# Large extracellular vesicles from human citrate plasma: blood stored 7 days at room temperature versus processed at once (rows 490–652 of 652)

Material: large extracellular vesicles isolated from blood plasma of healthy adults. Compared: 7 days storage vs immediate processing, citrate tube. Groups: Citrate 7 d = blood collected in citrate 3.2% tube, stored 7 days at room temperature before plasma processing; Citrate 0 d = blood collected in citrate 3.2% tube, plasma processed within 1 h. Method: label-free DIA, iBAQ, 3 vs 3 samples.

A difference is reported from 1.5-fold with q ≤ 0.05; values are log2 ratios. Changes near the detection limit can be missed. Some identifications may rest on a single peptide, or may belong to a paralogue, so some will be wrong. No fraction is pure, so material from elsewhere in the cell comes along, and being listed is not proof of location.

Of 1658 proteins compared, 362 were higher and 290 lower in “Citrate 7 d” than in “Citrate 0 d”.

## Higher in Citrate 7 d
* LGALS1, Galectin-1  +2.6, 3/3 agree
* YBX3, Y-box-binding protein 3  +2.6, 3/3 agree
* RHAG, Ammonium transporter Rh type A  +2.6, 3/3 agree
* AK1, Adenylate kinase isoenzyme 1  +2.6, 3/3 agree
* XPO1, Exportin-1  +2.6, 3/3 agree
* HCK, Tyrosine-protein kinase HCK  +2.6, 3/3 agree
* CBR1, Carbonyl reductase [NADPH] 1  +2.6, 3/3 agree
* GNAI3, Guanine nucleotide-binding protein G(i) subunit alpha-3  +2.6, 3/3 agree
* AP1S2, AP-1 complex subunit sigma-2  +2.5, 3/3 agree
* NAGK, N-acetyl-D-glucosamine kinase  +2.5, 3/3 agree
* NPTN, Neuroplastin  +2.5, 3/3 agree
* GLIPR2, Golgi-associated plant pathogenesis-related protein 1  +2.5, 3/3 agree
* RPS8, Small ribosomal subunit protein eS8  +2.5, 3/3 agree
* GPI, Glucose-6-phosphate isomerase  +2.5, 3/3 agree
* SLC44A2, Choline transporter-like protein 2  +2.5, 3/3 agree
* GLOD4, Glyoxalase domain-containing protein 4  +2.4, 3/3 agree
* PPM1B, Protein phosphatase 1B  +2.4, 3/3 agree
* ERMAP, Erythroid membrane-associated protein  +2.3, 3/3 agree
* CA4, Carbonic anhydrase 4  +2.3, 3/3 agree
* RPIA, Ribose-5-phosphate isomerase  +2.3, 3/3 agree
* RPL6, Large ribosomal subunit protein eL6  +2.3, 3/3 agree
* EPRS1, Bifunctional glutamate/proline--tRNA ligase  +2.3, 3/3 agree
* PGD, 6-phosphogluconate dehydrogenase, decarboxylating  +2.3, 3/3 agree
* CR1, Complement receptor type 1  +2.2, 3/3 agree
* AKR1A1, Aldo-keto reductase family 1 member A1  +2.2, 3/3 agree
* CD59, CD59 glycoprotein  +2.2, 3/3 agree
* TALDO1, Transaldolase  +2.2, 3/3 agree
* PGM1, Phosphoglucomutase-1  +2.2, 3/3 agree
* FN3KRP, Ketosamine-3-kinase  +2.2, 3/3 agree
* PRDX1, Peroxiredoxin-1  +2.2, 3/3 agree
* RPL22, Large ribosomal subunit protein eL22  +2.2, 3/3 agree
* PSME1, Proteasome activator complex subunit 1  +2.2, 3/3 agree
* ANXA2, Annexin A2  +2.2, 3/3 agree
* RPL18, Large ribosomal subunit protein eL18  +2.2, 3/3 agree
* TSN, Translin  +2.2, 3/3 agree
* SH3BGRL, Adapter SH3BGRL  +2.1, 3/3 agree
* SYNCRIP, Heterogeneous nuclear ribonucleoprotein Q  +2.1, 3/3 agree
* FKBP1A, Peptidyl-prolyl cis-trans isomerase FKBP1A  +2.1, 2/2 agree
* NCSTN, Nicastrin  +2.1, 3/3 agree
* EEF1E1, Eukaryotic translation elongation factor 1 epsilon-1  +2.1, 3/3 agree
* CHMP3, Charged multivesicular body protein 3  +2.1, 3/3 agree
* ARHGDIB, Rho GDP-dissociation inhibitor 2  +2.1, 3/3 agree
* UBA6, Ubiquitin-like modifier-activating enzyme 6  +2.1, 3/3 agree
* EIF5A, Eukaryotic translation initiation factor 5A-1  +2.0, 3/3 agree
* APRT, Adenine phosphoribosyltransferase  +2.0, 3/3 agree
* IDH1, Isocitrate dehydrogenase [NADP] cytoplasmic  +2.0, 3/3 agree
* HPRT1, Hypoxanthine-guanine phosphoribosyltransferase  +2.0, 3/3 agree
* NAPA, Alpha-soluble NSF attachment protein  +1.9, 3/3 agree
* PSMD2, 26S proteasome non-ATPase regulatory subunit 2  +1.8, 3/3 agree
* SLC2A1, Solute carrier family 2, facilitated glucose transporter member 1  +1.8, 3/3 agree
* OLA1, Obg-like ATPase 1  +1.8, 3/3 agree
* ANXA11, Annexin A11  +1.8, 3/3 agree
* GMFG, Glia maturation factor gamma  +1.7, 3/3 agree
* ATP2B1, Plasma membrane calcium-transporting ATPase 1  +1.7, 3/3 agree
* AHCY, Adenosylhomocysteinase  +1.7, 3/3 agree
* MIF, Macrophage migration inhibitory factor  +1.7, 3/3 agree
* EEF1A1, Elongation factor 1-alpha 1  +1.6, 3/3 agree
* SERPINB1, Leukocyte elastase inhibitor  +1.6, 3/3 agree
* PRDX6, Peroxiredoxin-6  +1.6, 3/3 agree
* PYGL, Glycogen phosphorylase, liver form  +1.6, 3/3 agree
* G6PD, Glucose-6-phosphate 1-dehydrogenase  +1.6, 3/3 agree
* CORO1A, Coronin-1A  +1.6, 3/3 agree
* ATIC, Bifunctional purine biosynthesis protein ATIC  +1.6, 3/3 agree
* SPN, Leukosialin  +1.6, 3/3 agree
* EIF4A2, Eukaryotic initiation factor 4A-II  +1.6, 3/3 agree
* SERPINB8, Serpin B8  +1.5, 3/3 agree
* RAB2A, Ras-related protein Rab-2A  +1.5, 3/3 agree
* ARHGDIA, Rho GDP-dissociation inhibitor 1  +1.4, 3/3 agree
* GSTP1, Glutathione S-transferase P  +1.4, 3/3 agree
* GAPDH, Glyceraldehyde-3-phosphate dehydrogenase  +1.4, 3/3 agree
* GDI2, Rab GDP dissociation inhibitor beta  +1.4, 3/3 agree
* ENO1, Alpha-enolase  +1.3, 3/3 agree
* LYZ, Lysozyme C  +1.3, 3/3 agree
* PGK1, Phosphoglycerate kinase 1  +1.3, 3/3 agree

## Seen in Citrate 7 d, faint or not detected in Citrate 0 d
* CSDE1, Cold shock domain-containing protein E1  3/3 replicates
* CUL4A, Cullin-4A  3/3 replicates
* ZC3HAV1, Zinc finger CCCH-type antiviral protein 1  3/3 replicates
* ADAMTS5, A disintegrin and metalloproteinase with thrombospondin motifs 5  3/3 replicates

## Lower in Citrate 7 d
* HK1, Hexokinase-1  -2.4, 3/3 agree
* C8G, Complement component C8 gamma chain  -2.4, 3/3 agree
* IGLL5, Immunoglobulin lambda-like polypeptide 5  -2.4, 3/3 agree
* SLC7A1, High affinity cationic amino acid transporter 1  -2.4, 2/2 agree
* IGHV3OR16-10, Immunoglobulin heavy variable 3/OR16-10 (non-functional)  -2.4, 3/3 agree
* TUBA8, Tubulin alpha-8 chain  -2.4, 3/3 agree
* ITIH1, Inter-alpha-trypsin inhibitor heavy chain H1  -2.4, 3/3 agree
* ST3GAL6, Type 2 lactosamine alpha-2,3-sialyltransferase  -2.4, 3/3 agree
* MMRN1, Multimerin-1  -2.4, 3/3 agree
* CORO1B, Coronin-1B  -2.3, 3/3 agree
* CALR, Calreticulin  -2.3, 3/3 agree
* APOA4, Apolipoprotein A-IV  -2.3, 3/3 agree
* IGKC, Immunoglobulin kappa constant  -2.3, 3/3 agree
* FYB1, FYN-binding protein 1  -2.3, 3/3 agree
* DECR1, 2,4-dienoyl-CoA reductase [(3E)-enoyl-CoA-producing], mitochondrial  -2.3, 3/3 agree
* HYOU1, Hypoxia up-regulated protein 1  -2.3, 3/3 agree
* PTTG1IP, Pituitary tumor-transforming gene 1 protein-interacting protein  -2.3, 3/3 agree
* SEPTIN11, Septin-11  -2.3, 3/3 agree
* KNG1, Kininogen-1  -2.3, 3/3 agree
* INPP5A, Inositol polyphosphate-5-phosphatase A  -2.3, 3/3 agree
* CMTM6, CKLF-like MARVEL transmembrane domain-containing protein 6  -2.3, 3/3 agree
* GNAZ, Guanine nucleotide-binding protein G(z) subunit alpha  -2.3, 3/3 agree
* ITIH3, Inter-alpha-trypsin inhibitor heavy chain H3  -2.2, 3/3 agree
* PYGB, Glycogen phosphorylase, brain form  -2.2, 3/3 agree
* PNPLA8, Calcium-independent phospholipase A2-gamma  -2.2, 3/3 agree
* COX4I1, Cytochrome c oxidase subunit 4 isoform 1, mitochondrial  -2.2, 3/3 agree
* IGLV1-47, Immunoglobulin lambda variable 1-47  -2.2, 3/3 agree
* STX11, Syntaxin-11  -2.1, 3/3 agree
* C4BPA, C4b-binding protein alpha chain  -2.1, 3/3 agree
* COX6C, Cytochrome c oxidase subunit 6C  -2.1, 3/3 agree
* ENDOD1, Endonuclease domain-containing 1 protein  -2.1, 3/3 agree
* APOC3, Apolipoprotein C-III  -2.1, 3/3 agree
* SH3GLB2, Endophilin-B2  -2.1, 3/3 agree
* SERPINA1, Alpha-1-antitrypsin  -2.1, 3/3 agree
* IGHM, Immunoglobulin heavy constant mu  -2.1, 3/3 agree
* APOM, Apolipoprotein M  -2.1, 3/3 agree
* PROS1, Vitamin K-dependent protein S  -2.1, 3/3 agree
* HSD17B4, Peroxisomal multifunctional enzyme type 2  -2.0, 3/3 agree
* IGLV3-25, Immunoglobulin lambda variable 3-25  -2.0, 3/3 agree
* MFGE8, Lactadherin  -2.0, 3/3 agree
* IGLV2-8, Immunoglobulin lambda variable 2-8  -2.0, 2/2 agree
* MYH9, Myosin-9  -2.0, 3/3 agree
* AFM, Afamin  -2.0, 3/3 agree
* SERPIND1, Heparin cofactor 2  -2.0, 3/3 agree
* APOL1, Apolipoprotein L1  -2.0, 3/3 agree
* ATP5PO, ATP synthase peripheral stalk subunit OSCP, mitochondrial  -2.0, 3/3 agree
* IGKV3-20, Immunoglobulin kappa variable 3-20  -1.9, 3/3 agree
* IGLV1-51, Immunoglobulin lambda variable 1-51  -1.9, 3/3 agree
* CAVIN2, Caveolae-associated protein 2  -1.9, 3/3 agree
* TPP1, Tripeptidyl-peptidase 1  -1.9, 3/3 agree
* CFP, Properdin  -1.9, 3/3 agree
* C3, Complement C3  -1.9, 3/3 agree
* IGLV8-61, Immunoglobulin lambda variable 8-61  -1.9, 3/3 agree
* ARPC1B, Actin-related protein 2/3 complex subunit 1B  -1.8, 3/3 agree
* STXBP2, Syntaxin-binding protein 2  -1.8, 3/3 agree
* BCAP31, B-cell receptor-associated protein 31  -1.8, 3/3 agree
* ROCK2, Rho-associated protein kinase 2  -1.8, 3/3 agree
* NEK9, Serine/threonine-protein kinase Nek9  -1.8, 3/3 agree
* ACTN1, Alpha-actinin-1  -1.8, 3/3 agree
* ORM2, Alpha-1-acid glycoprotein 2  -1.7, 3/3 agree
* CD84, SLAM family member 5  -1.7, 3/3 agree
* IGLV2-11, Immunoglobulin lambda variable 2-11  -1.7, 3/3 agree
* HSPA9, Stress-70 protein, mitochondrial  -1.7, 3/3 agree
* C10orf67, Uncharacterized protein C10orf67, mitochondrial  -1.7, 3/3 agree
* ILK, Scaffold protein ILK  -1.7, 3/3 agree
* VDAC1, Non-selective voltage-gated ion channel VDAC1  -1.6, 3/3 agree
* DMTN, Dematin  -1.6, 3/3 agree
* PARVB, Beta-parvin  -1.6, 3/3 agree
* IGKV2D-29, Immunoglobulin kappa variable 2D-29  -1.5, 3/3 agree
* ACTG1, Actin, cytoplasmic 2  -1.5, 3/3 agree
* IGKV3D-20, Immunoglobulin kappa variable 3D-20  -1.5, 3/3 agree
* RNF213, E3 ubiquitin-protein ligase RNF213  -1.5, 3/3 agree
* TMX1, Thioredoxin-related transmembrane protein 1  -1.5, 3/3 agree
* APOA1, Apolipoprotein A-I  -1.5, 3/3 agree
* RAP1A, Ras-related protein Rap-1A  -1.4, 3/3 agree
* TMSB4X, Thymosin beta-4  -1.4, 3/3 agree
* GP5, Platelet glycoprotein V  -1.4, 3/3 agree
* SEPTIN7, Septin-7  -1.4, 3/3 agree
* TPM3, Tropomyosin alpha-3 chain  -1.4, 3/3 agree
* TLN1, Talin-1  -1.3, 3/3 agree
* RSU1, Ras suppressor protein 1  -1.3, 3/3 agree
* GSN, Gelsolin  -1.2, 3/3 agree
* FLNA, Filamin-A  -1.2, 3/3 agree
* CLU, Clusterin  -1.2, 3/3 agree
* ACTR3, Actin-related protein 3  -1.2, 3/3 agree